Title: cdk16, cyclin-dependent kinase 16, Danio rerio [ENSDARP00000087820]

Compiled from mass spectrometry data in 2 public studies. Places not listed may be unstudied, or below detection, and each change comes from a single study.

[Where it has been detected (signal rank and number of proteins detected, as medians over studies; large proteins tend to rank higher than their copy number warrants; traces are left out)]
- larval trunk | #1600 of 6800 (1 study)
- ventricle | #2500 of 5000 (1 study)
- atrium | #2800 of 5300 (1 study)